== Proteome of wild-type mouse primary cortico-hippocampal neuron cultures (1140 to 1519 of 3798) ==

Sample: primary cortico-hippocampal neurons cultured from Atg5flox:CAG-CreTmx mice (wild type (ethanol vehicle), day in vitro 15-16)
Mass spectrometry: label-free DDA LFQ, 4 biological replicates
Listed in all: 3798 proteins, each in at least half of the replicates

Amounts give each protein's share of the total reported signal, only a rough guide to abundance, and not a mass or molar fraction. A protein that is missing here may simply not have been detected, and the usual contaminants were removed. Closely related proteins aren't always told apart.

3-mercaptopyruvate sulfurtransferase (Mpst): 120 ppm; Alpha-tubulin N-acetyltransferase 1 (Atat1): 120 ppm; Protein phosphatase methylesterase 1 (Ppme1): 120 ppm; Enolase-phosphatase E1 (Enoph1): 120 ppm; Integrin alpha-6 (Itga6): 120 ppm; CCR4-NOT transcription complex subunit 1 (Cnot1): 120 ppm; Neurofascin (Nfasc): 120 ppm; Cullin-2 (Cul2): 120 ppm; F-actin-capping protein subunit alpha-1 (Capza1): 120 ppm; 3-hydroxyacyl-CoA dehydrogenase type-2 (Hsd17b10): 120 ppm; NEDD8-conjugating enzyme Ubc12 (Ube2m): 120 ppm; ADP-ribosylation factor 5 (Arf5): 120 ppm; Delta-1-pyrroline-5-carboxylate synthase (Aldh18a1): 120 ppm; Monocarboxylate transporter 1 (Slc16a1): 120 ppm; Sorting nexin-2 (Snx2): 120 ppm; Acetoacetyl-CoA synthetase (Aacs): 120 ppm.
Vesicular inhibitory amino acid transporter (Slc32a1): 120 ppm; Vigilin (Hdlbp): 120 ppm; S-adenosylmethionine synthase isoform type-2 (Mat2a): 120 ppm; Outer mitochondrial transmembrane helix translocase (Atad1): 120 ppm; Acyl-protein thioesterase 2 (Lypla2): 120 ppm; COP9 signalosome complex subunit 6 (Cops6): 120 ppm; Eukaryotic translation initiation factor 3 subunit E (Eif3e): 120 ppm; Large ribosomal subunit protein eL24 (Rpl24): 120 ppm; AP2-associated protein kinase 1 (Aak1): 120 ppm; COP9 signalosome complex subunit 1 (Gps1): 120 ppm; Stathmin-2 (Stmn2): 120 ppm, seen in 3 of 4; cGMP-dependent 3',5'-cyclic phosphodiesterase (Pde2a): 120 ppm; Protein arginine N-methyltransferase 5 (Prmt5): 120 ppm; Transportin-2 (Tnpo2): 120 ppm; SUMO-conjugating enzyme UBC9 (Ube2i): 120 ppm; Small ribosomal subunit protein eS25 (Rps25): 120 ppm.
Ras-related protein Rab-21 (Rab21): 120 ppm; NADH dehydrogenase [ubiquinone] 1 subunit C2 (Ndufc2): 120 ppm; DAZ-associated protein 1 (Dazap1): 120 ppm; Chloride intracellular channel protein 4 (Clic4): 120 ppm; Phospholipid hydroperoxide glutathione peroxidase GPX4 (Gpx4): 120 ppm; Signal transducer and activator of transcription 3 (Stat3): 120 ppm; Dual specificity mitogen-activated protein kinase kinase 4 (Map2k4): 120 ppm; CD63 antigen (Cd63): 120 ppm, seen in 3 of 4; Ras-related protein Rab-18 (Rab18): 120 ppm; Endophilin-B1 (Sh3glb1): 120 ppm; Nicotinamide phosphoribosyltransferase (Nampt): 120 ppm; ATP-binding cassette sub-family E member 1 (Abce1): 120 ppm; Hippocalcin-like protein 1 (Hpcal1): 120 ppm; NAD(P)H-hydrate epimerase (Naxe): 120 ppm; ATP synthase F(0) complex subunit f, mitochondrial (Atp5mf): 120 ppm; Large ribosomal subunit protein uL24 (Rpl26): 120 ppm.
Carnitine O-palmitoyltransferase 1, liver isoform (Cpt1a): 120 ppm; Flotillin-1 (Flot1): 120 ppm; Rho-associated protein kinase 2 (Rock2): 120 ppm; Zyxin (Zyx): 110 ppm; Tubulin-specific chaperone A (Tbca): 110 ppm; Eukaryotic translation initiation factor 3 subunit M (Eif3m): 110 ppm; Mitochondrial pyruvate carrier 2 (Mpc2): 110 ppm; Lupus La protein homolog (Ssb): 110 ppm; THO complex subunit 4 (Alyref): 110 ppm; Sorcin (Sri): 110 ppm; AP-1 complex subunit mu-1 (Ap1m1): 110 ppm; Very-long-chain enoyl-CoA reductase (Tecr): 110 ppm; 26S proteasome non-ATPase regulatory subunit 14 (Psmd14): 110 ppm; RuvB-like 1 (Ruvbl1): 110 ppm; GTPase HRas (Hras): 110 ppm; GDP-fucose protein O-fucosyltransferase 1 (Pofut1): 110 ppm, seen in 2 of 4.
BDNF/NT-3 growth factors receptor (Ntrk2): 110 ppm; NADH dehydrogenase [ubiquinone] iron-sulfur protein 5 (Ndufs5): 110 ppm; Acylglycerol kinase, mitochondrial (Agk): 110 ppm; Cyclin-dependent kinase 5 (Cdk5): 110 ppm; Glutathione S-transferase LANCL1 (Lancl1): 110 ppm; Casein kinase II subunit beta (Csnk2b): 110 ppm; Dystonin (Dst): 110 ppm; Calcium uniporter protein, mitochondrial (Mcu): 110 ppm; Small ribosomal subunit protein eS6 (Rps6): 110 ppm; Neural cell adhesion molecule 2 (Ncam2): 110 ppm; Kinesin-like protein KIF21B (Kif21b): 110 ppm, seen in 3 of 4; Quinone oxidoreductase (Cryz): 110 ppm; Myelin expression factor 2 (Myef2): 110 ppm; CD44 antigen (Cd44): 110 ppm; Isoleucine--tRNA ligase, mitochondrial (Iars2): 110 ppm; Ephrin type-A receptor 4 (Epha4): 110 ppm, seen in 3 of 4.
Inositol 1,4,5-trisphosphate-gated calcium channel ITPR1 (Itpr1): 110 ppm, seen in 3 of 4; Heme oxygenase 1 (Hmox1): 110 ppm; Dynamin-2 (Dnm2): 110 ppm; DNA repair nuclease/redox regulator APEX1 (Apex1): 110 ppm; Protein S100-A4 (S100a4): 110 ppm, seen in 3 of 4; Large ribosomal subunit protein eL22 (Rpl22): 110 ppm; Eukaryotic translation initiation factor 4 gamma 3 (Eif4g3): 110 ppm; Heterogeneous nuclear ribonucleoprotein L-like (Hnrnpll): 110 ppm; Dematin (Dmtn): 110 ppm, seen in 3 of 4; 5'(3')-deoxyribonucleotidase, cytosolic type (Nt5c): 110 ppm; Lysophospholipase D GDPD1 (Gdpd1): 110 ppm; Polyadenylate-binding protein-interacting protein 1 (Paip1): 110 ppm; Inosine triphosphate pyrophosphatase (Itpa): 110 ppm; Acyl-coenzyme A thioesterase 9, mitochondrial (Acot9): 110 ppm; NADH dehydrogenase [ubiquinone] iron-sulfur protein 4, mitochondrial (Ndufs4): 110 ppm; Glycylpeptide N-tetradecanoyltransferase 1 (Nmt1): 110 ppm.
Prolyl endopeptidase-like (Prepl): 110 ppm; Tubulin polymerization-promoting protein (Tppp): 110 ppm; Medium-chain acyl-CoA ligase ACSF2, mitochondrial (Acsf2): 110 ppm; Phosphatidate cytidylyltransferase 2 (Cds2): 110 ppm; Peptidyl-prolyl cis-trans isomerase NIMA-interacting 1 (Pin1): 110 ppm; ADP-ribosylhydrolase ARH1 (Adprh): 110 ppm; Ras suppressor protein 1 (Rsu1): 110 ppm; Mitochondrial inner membrane m-AAA protease component AFG3L2 (Afg3l2): 110 ppm; Paraspeckle component 1 (Pspc1): 110 ppm; Sterol-4-alpha-carboxylate 3-dehydrogenase, decarboxylating (Nsdhl): 110 ppm; Large ribosomal subunit protein eL18 (Rpl18): 110 ppm; Serpin B6 (Serpinb6): 110 ppm; Myelin proteolipid protein (Plp1): 110 ppm; Cullin-5 (Cul5): 110 ppm; Ras GTPase-activating protein-binding protein 2 (G3bp2): 110 ppm; Protein mono-ADP-ribosyltransferase PARP14 (Parp14): 110 ppm, seen in 3 of 4.
Tubulin beta-2A chain (Tubb2a): 110 ppm, seen in 3 of 4; Cytochrome b-c1 complex subunit 8 (Uqcrq): 110 ppm; Adipocyte plasma membrane-associated protein (Apmap): 110 ppm; Large ribosomal subunit protein eL28 (Rpl28): 110 ppm; Mitochondrial fission factor (Mff): 110 ppm; Endophilin-B2 (Sh3glb2): 110 ppm; Heat shock protein 75 kDa, mitochondrial (Trap1): 110 ppm; Guanine nucleotide-binding protein subunit alpha-13 (Gna13): 110 ppm; Cytochrome c oxidase subunit 7C, mitochondrial (Cox7c): 110 ppm, seen in 3 of 4; Ubiquitin-associated protein 2-like (Ubap2l): 110 ppm; Acetyl-CoA carboxylase 1 (Acaca): 110 ppm; KH domain-containing RNA-binding protein QKI (Qki): 110 ppm; B-cell receptor-associated protein 31 (Bcap31): 100 ppm; EF-hand domain-containing protein D2 (Efhd2): 100 ppm; Serine/threonine-protein kinase DCLK2 (Dclk2): 100 ppm; SEC23-interacting protein (Sec23ip): 100 ppm.
Small ribosomal subunit protein eS26 (Rps26): 100 ppm; Cytoplasmic dynein 1 intermediate chain 1 (Dync1i1): 100 ppm; RAB11-binding protein RELCH (Relch): 100 ppm; 26S proteasome non-ATPase regulatory subunit 4 (Psmd4): 100 ppm; Eukaryotic translation initiation factor 3 subunit K (Eif3k): 100 ppm; NADH dehydrogenase [ubiquinone] 1 alpha subcomplex subunit 6 (Ndufa6): 100 ppm; Lysosomal acid glucosylceramidase (Gba1): 100 ppm; Elongation factor-like GTPase 1 (Efl1): 100 ppm, seen in 3 of 4; Liprin-alpha-3 (Ppfia3): 100 ppm; Methylosome protein WDR77 (Wdr77): 100 ppm; Receptor-type tyrosine-protein phosphatase S (Ptprs): 100 ppm; Eukaryotic translation initiation factor 3 subunit G (Eif3g): 100 ppm; Protein CDV3 (Cdv3): 100 ppm; ABC-type oligopeptide transporter ABCB9 (Abcb9): 100 ppm, seen in 2 of 4; Serum paraoxonase/arylesterase 2 (Pon2): 100 ppm; Twinfilin-2 (Twf2): 100 ppm.
Small COPII coat GTPase SAR1A (Sar1a): 100 ppm; Phytanoyl-CoA hydroxylase-interacting protein (Phyhip): 100 ppm, seen in 3 of 4; Neurocan core protein (Ncan): 100 ppm; Beta-galactosidase (Glb1): 100 ppm; Protein kinase C and casein kinase substrate in neurons protein 2 (Pacsin2): 100 ppm; Limbic system-associated membrane protein (Lsamp): 100 ppm; T-complex protein 1 subunit zeta-2 (Cct6b): 100 ppm; Phosphofurin acidic cluster sorting protein 1 (Pacs1): 100 ppm; Guanine nucleotide-binding protein subunit beta-5 (Gnb5): 100 ppm; Programmed cell death protein 5 (Pdcd5): 100 ppm; NADH dehydrogenase [ubiquinone] 1 alpha subcomplex subunit 2 (Ndufa2): 100 ppm; EGF-like repeat and discoidin I-like domain-containing protein 3 (Edil3): 99 ppm; SRC kinase signaling inhibitor 1 (Srcin1): 99 ppm, seen in 3 of 4; Serine/threonine-protein phosphatase 2A activator (Ptpa): 99 ppm; 5'-3' exonuclease PLD3 (Pld3): 98 ppm; Translin-associated protein X (Tsnax): 98 ppm.
Large ribosomal subunit protein eL43 (Rpl37a): 98 ppm; Eukaryotic translation initiation factor 3 subunit D (Eif3d): 98 ppm; BolA-like protein 2 (Bola2): 98 ppm; Fatty acid CoA ligase Acsl3 (Acsl3): 98 ppm; Apoptosis-inducing factor 1, mitochondrial (Aifm1): 98 ppm; Phosphatidylinositol 4-phosphate 5-kinase type-1 gamma (Pip5k1c): 97 ppm, seen in 3 of 4; WD repeat-containing protein 37 (Wdr37): 97 ppm; CD151 antigen (Cd151): 97 ppm; 1,4-alpha-glucan-branching enzyme (Gbe1): 97 ppm; Kinectin (Ktn1): 97 ppm; Apolipoprotein B-100 (Apob): 97 ppm; Actin-related protein 3B (Actr3b): 97 ppm; Protein SEC13 homolog (Sec13): 97 ppm; Mesencephalic astrocyte-derived neurotrophic factor (Manf): 96 ppm; Regulator of G-protein signaling 6 (Rgs6): 96 ppm, seen in 3 of 4; Striatin-3 (Strn3): 96 ppm.
Oxysterol-binding protein-related protein 1 (Osbpl1a): 96 ppm; Cell adhesion molecule 1 (Cadm1): 96 ppm; Ubiquitin-fold modifier 1 (Ufm1): 96 ppm; LanC-like protein 2 (Lancl2): 95 ppm; Cytochrome b5 type B (Cyb5b): 95 ppm; Eukaryotic translation initiation factor 4 gamma 2 (Eif4g2): 95 ppm; ATP-dependent (S)-NAD(P)H-hydrate dehydratase (Naxd): 95 ppm; Collagen alpha-1(I) chain (Col1a1): 95 ppm; Protein SGT1 homolog (Sugt1): 95 ppm; Splicing factor 3B subunit 3 (Sf3b3): 95 ppm; MICOS complex subunit Mic25 (Chchd6): 94 ppm; N-alpha-acetyltransferase 15, NatA auxiliary subunit (Naa15): 94 ppm; EPM2A-interacting protein 1 (Epm2aip1): 94 ppm; TIP41-like protein (Tiprl): 94 ppm; Acyl-CoA 6-desaturase (Fads2): 94 ppm; Disks large homolog 1 (Dlg1): 94 ppm.
Tight junction protein 2 (Tjp2): 94 ppm; Ras-related protein Rab-3C (Rab3c): 94 ppm; Disks large homolog 4 (Dlg4): 94 ppm; Armadillo repeat-containing protein 6 (Armc6): 93 ppm; Thioredoxin domain-containing protein 12 (Txndc12): 93 ppm; Serine hydroxymethyltransferase, mitochondrial (Shmt2): 93 ppm; Glutamine--tRNA ligase (Qars1): 93 ppm; Aldose reductase-related protein 2 (Akr1b8): 93 ppm; Poly(rC)-binding protein 3 (Pcbp3): 93 ppm; Large ribosomal subunit protein bL12m (Mrpl12): 93 ppm; Histone-binding protein RBBP4 (Rbbp4): 92 ppm; Endophilin-A1 (Sh3gl2): 92 ppm; Small ribosomal subunit protein uS12 (Rps23): 92 ppm; Ferritin heavy chain (Fth1): 92 ppm; Phospholipid phosphatase-related protein type 4 (Plppr4): 92 ppm, seen in 3 of 4; G-protein-signaling modulator 1 (Gpsm1): 92 ppm, seen in 3 of 4.
Palladin (Palld): 92 ppm, seen in 3 of 4; Diphosphoinositol polyphosphate phosphohydrolase 3-beta (Nudt11/Nudt10): 91 ppm; Ketimine reductase mu-crystallin (Crym): 91 ppm; Adenylate kinase 4, mitochondrial (Ak4): 91 ppm; Serine hydrolase RBBP9 (Rbbp9): 91 ppm; NADH dehydrogenase [ubiquinone] 1 beta subcomplex subunit 1 (Ndufb1): 91 ppm; Signal peptidase complex subunit 2 (Spcs2): 91 ppm; Tubulin-folding cofactor B (Tbcb): 91 ppm; Protein LZIC (Lzic): 91 ppm; Cysteine and histidine-rich domain-containing protein 1 (Chordc1): 91 ppm; ADP-ribosylation factor-like protein 6-interacting protein 1 (Arl6ip1): 91 ppm; Propionyl-CoA carboxylase beta chain, mitochondrial (Pccb): 91 ppm; NADH dehydrogenase [ubiquinone] iron-sulfur protein 8, mitochondrial (Ndufs8): 91 ppm; Inactive hydroxysteroid dehydrogenase-like protein 1 (Hsdl1): 90 ppm; Ubiquitin carboxyl-terminal hydrolase 7 (Usp7): 90 ppm; NADH dehydrogenase [ubiquinone] 1 alpha subcomplex subunit 5 (Ndufa5): 90 ppm.
Legumain (Lgmn): 90 ppm; MAGUK p55 subfamily member 2 (Mpp2): 90 ppm; Serine racemase (Srr): 90 ppm; Mitochondrial glutamate carrier 2 (Slc25a18): 90 ppm; Jupiter microtubule associated homolog 1 (Jpt1): 90 ppm; NADH dehydrogenase [ubiquinone] 1 alpha subcomplex subunit 7 (Ndufa7): 90 ppm; Protein kinase C alpha type (Prkca): 90 ppm; DnaJ homolog subfamily B member 11 (Dnajb11): 89 ppm; cAMP-dependent protein kinase type I-beta regulatory subunit (Prkar1b): 89 ppm; Beta-centractin (Actr1b): 89 ppm; Nardilysin (Nrdc): 89 ppm; Dephospho-CoA kinase domain-containing protein (Dcakd): 89 ppm; Sorting nexin-12 (Snx12): 89 ppm; Neuronal migration protein doublecortin (Dcx): 89 ppm; Mitochondrial fission 1 protein (Fis1): 89 ppm; Homer protein homolog 1 (Homer1): 89 ppm, seen in 3 of 4.
Protein O-GlcNAcase (Oga): 89 ppm; Pyruvate dehydrogenase protein X component, mitochondrial (Pdhx): 88 ppm; Mitotic checkpoint protein BUB3 (Bub3): 88 ppm; PHD finger protein 24 (Phf24): 88 ppm; NADH dehydrogenase [ubiquinone] 1 beta subcomplex subunit 6 (Ndufb6): 88 ppm; Neuroligin-3 (Nlgn3): 88 ppm; SWI/SNF complex subunit SMARCC2 (Smarcc2): 88 ppm; Dolichyl-diphosphooligosaccharide--protein glycosyltransferase subunit STT3B (Stt3b): 88 ppm; Glypican-1 (Gpc1): 88 ppm; Heterogeneous nuclear ribonucleoproteins C1/C2 (Hnrnpc): 88 ppm; Intercellular adhesion molecule 5 (Icam5): 87 ppm; Calmodulin regulator protein PCP4 (Pcp4): 87 ppm; Leucine-rich repeat-containing protein 47 (Lrrc47): 87 ppm; Bis(5'-nucleosyl)-tetraphosphatase [asymmetrical] (Nudt2): 87 ppm; NADH dehydrogenase [ubiquinone] 1 beta subcomplex subunit 5, mitochondrial (Ndufb5): 87 ppm; Exocyst complex component 4 (Exoc4): 87 ppm.
Monoacylglycerol lipase ABHD6 (Abhd6): 87 ppm; Large ribosomal subunit protein eL33 (Rpl35a): 87 ppm; Tenascin (Tnc): 87 ppm; C-Jun-amino-terminal kinase-interacting protein 3 (Mapk8ip3): 86 ppm; Cullin-1 (Cul1): 86 ppm; cAMP-dependent protein kinase type I-alpha regulatory subunit (Prkar1a): 86 ppm; Ras-related protein Rab-35 (Rab35): 85 ppm; Developmentally-regulated GTP-binding protein 2 (Drg2): 85 ppm; Alpha-endosulfine (Ensa): 85 ppm; Glycerol kinase (Gk): 85 ppm; Nucleoprotein TPR (Tpr): 85 ppm; Heme oxygenase 2 (Hmox2): 84 ppm; Inorganic pyrophosphatase 2, mitochondrial (Ppa2): 84 ppm; PALM2-AKAP2 fusion protein (Pakap): 84 ppm; Monoglyceride lipase (Mgll): 84 ppm; Long-chain-fatty-acid--CoA ligase 4 (Acsl4): 84 ppm, seen in 3 of 4.
Regulator of nonsense transcripts 1 (Upf1): 84 ppm; Epidermal growth factor receptor substrate 15-like 1 (Eps15l1): 84 ppm; Prefoldin subunit 3 (Vbp1): 84 ppm; Protein disulfide-isomerase TMX3 (Tmx3): 84 ppm; NADH dehydrogenase [ubiquinone] 1 beta subcomplex subunit 11, mitochondrial (Ndufb11): 84 ppm; Calsyntenin-1 (Clstn1): 84 ppm; ATP synthase F(0) complex subunit k, mitochondrial (Atp5mk): 84 ppm; Ras-related protein Rab-6B (Rab6b): 84 ppm; Pumilio homolog 1 (Pum1): 84 ppm, seen in 3 of 4; Sideroflexin-1 (Sfxn1): 84 ppm; Gamma-aminobutyric acid receptor-associated protein-like 2 (Gabarapl2): 83 ppm; Mitochondrial import inner membrane translocase subunit Tim10 (Timm10): 83 ppm; SUMO-activating enzyme subunit 1 (Sae1): 83 ppm; Phosphoribosyl pyrophosphate synthase-associated protein 2 (Prpsap2): 83 ppm; NHL repeat-containing protein 2 (Nhlrc2): 83 ppm, seen in 3 of 4; Ubiquitin-conjugating enzyme E2 D3 (Ube2d3/Ube2d2): 83 ppm.
N-acetylneuraminate-9-phosphate synthase (Nans): 83 ppm; Cytochrome c oxidase subunit 1 (Mtco1): 83 ppm; Serine/threonine-protein phosphatase 2A 56 kDa regulatory subunit gamma isoform (Ppp2r5c): 83 ppm; NADP-dependent malic enzyme, mitochondrial (Me3): 83 ppm; Glutathione synthetase (Gss): 83 ppm; Glycerophosphodiester phosphodiesterase 1 (Gde1): 82 ppm; Large proline-rich protein BAG6 (Bag6): 82 ppm; ATP-dependent RNA helicase DDX19A (Ddx19a): 82 ppm; Pyrroline-5-carboxylate reductase 2 (Pycr2): 82 ppm; Small ribosomal subunit protein uS15 (Rps13): 82 ppm; Caytaxin (Atcay): 82 ppm; Rho GTPase-activating protein 35 (Arhgap35): 82 ppm; Small nuclear ribonucleoprotein Sm D3 (Snrpd3): 82 ppm; Leukotriene-B4 omega-hydroxylase 3 (Cyp4f14/Cyp4f3): 82 ppm, seen in 3 of 4; Asparagine synthetase [glutamine-hydrolyzing] (Asns): 82 ppm; Huntingtin-interacting protein 1-related protein (Hip1r): 82 ppm.
cAMP-dependent protein kinase type II-alpha regulatory subunit (Prkar2a): 82 ppm; Hsp90 co-chaperone Cdc37 (Cdc37): 81 ppm; Cysteine desulfurase (Nfs1): 81 ppm; Hyaluronan and proteoglycan link protein 1 (Hapln1): 81 ppm, seen in 3 of 4; Oxysterol-binding protein 1 (Osbp): 81 ppm; Protein phosphatase 1H (Ppm1h): 81 ppm, seen in 3 of 4; Leucyl-cystinyl aminopeptidase (Lnpep): 81 ppm; Hepatic and glial cell adhesion molecule (Hepacam): 80 ppm; Leukocyte surface antigen CD47 (Cd47): 80 ppm; Probable ATP-dependent RNA helicase DDX17 (Ddx17): 80 ppm; Gamma-glutamyl hydrolase (Ggh): 80 ppm; ProSAAS (Pcsk1n): 79 ppm; Core histone macro-H2A.1 (Macroh2a1): 79 ppm; Rab GTPase-activating protein 1 (Rabgap1): 79 ppm; Septin-6 (Septin6): 79 ppm; Diphosphoinositol polyphosphate phosphohydrolase 1 (Nudt3): 79 ppm.
Transmembrane emp24 domain-containing protein 2 (Tmed2): 79 ppm; Glutamate receptor 1 (Gria1): 79 ppm; Complement C4-B (C4b): 79 ppm; Heterogeneous nuclear ribonucleoprotein U-like protein 2 (Hnrnpul2): 79 ppm; N-acetylglucosamine-6-sulfatase (Gns): 78 ppm; CAP-Gly domain-containing linker protein 1 (Clip1): 78 ppm, seen in 3 of 4; Small ribosomal subunit protein uS14 (Rps29): 78 ppm; Mitochondrial Rho GTPase 1 (Rhot1): 78 ppm; Echinoderm microtubule-associated protein-like 2 (Eml2): 78 ppm; Shiftless antiviral inhibitor of ribosomal frameshifting protein homolog (Shfl): 78 ppm, seen in 2 of 4; Methylglutaconyl-CoA hydratase, mitochondrial (Auh): 78 ppm; Synaptic vesicle membrane protein VAT-1 homolog-like (Vat1l): 78 ppm; BTB/POZ domain-containing protein KCTD16 (Kctd16): 77 ppm; Ras/Rap GTPase-activating protein SynGAP (Syngap1): 77 ppm; Protein ERGIC-53 (Lman1): 77 ppm; Trifunctional purine biosynthetic protein adenosine-3 (Gart): 77 ppm.
Large ribosomal subunit protein uL29 (Rpl35): 77 ppm; Ubiquitin-conjugating enzyme E2 K (Ube2k): 77 ppm; Small nuclear ribonucleoprotein G (Snrpg): 77 ppm; Beta-glucuronidase (Gusb): 77 ppm; Stomatin (Stom): 76 ppm; MICOS complex subunit Mic26 (Apoo): 76 ppm; Nuclear protein localization protein 4 homolog (Nploc4): 76 ppm; Beta-hexosaminidase subunit alpha (Hexa): 76 ppm; NADH dehydrogenase [ubiquinone] 1 beta subcomplex subunit 8, mitochondrial (Ndufb8): 76 ppm; Oxidation resistance protein 1 (Oxr1): 76 ppm; Sorting nexin-5 (Snx5): 76 ppm; Ganglioside GM2 activator (Gm2a): 76 ppm; Hepatoma-derived growth factor-related protein 3 (Hdgfl3): 76 ppm; Polypyrimidine tract-binding protein 1 (Ptbp1): 75 ppm; EH domain-containing protein 3 (Ehd3): 75 ppm; Toll-interacting protein (Tollip): 75 ppm.
RNA-binding protein 14 (Rbm14): 75 ppm; PRA1 family protein 3 (Arl6ip5): 75 ppm; NAD(P)H dehydrogenase [quinone] 1 (Nqo1): 75 ppm; Flavin reductase (NADPH) (Blvrb): 75 ppm; Signal recognition particle receptor subunit beta (Srprb): 75 ppm; Protein phosphatase 1A (Ppm1a): 75 ppm; Adhesion G protein-coupled receptor L1 (Adgrl1): 75 ppm; Coronin-2B (Coro2b): 75 ppm; Epididymis-specific alpha-mannosidase (Man2b2): 75 ppm; Pre-mRNA-processing factor 19 (Prpf19): 75 ppm; Small nuclear ribonucleoprotein Sm D2 (Snrpd2): 74 ppm; Heterogeneous nuclear ribonucleoprotein H2 (Hnrnph2): 74 ppm; Proteasome adapter and scaffold protein ECM29 (Ecpas): 74 ppm; Small ribosomal subunit protein uS19 (Rps15): 74 ppm; Eukaryotic translation initiation factor 1 (Eif1): 74 ppm; BOS complex subunit NCLN (Ncln): 74 ppm.
1-acyl-sn-glycerol-3-phosphate acyltransferase delta (Agpat4): 74 ppm; Deubiquitinating protein VCPIP1 (Vcpip1): 74 ppm; Prefoldin subunit 2 (Pfdn2): 74 ppm; Procathepsin L (Ctsl): 74 ppm; Actin-related protein 2/3 complex subunit 5-like protein (Arpc5l): 74 ppm; Small ribosomal subunit protein eS27 (Rps27): 74 ppm; Catechol O-methyltransferase (Comt): 73 ppm; Splicing factor 3A subunit 1 (Sf3a1): 73 ppm; Plexin-A2 (Plxna2): 73 ppm; Carbonyl reductase [NADPH] 3 (Cbr3): 73 ppm; Thioredoxin domain-containing protein 17 (Txndc17): 73 ppm; Cation-independent mannose-6-phosphate receptor (Igf2r): 73 ppm.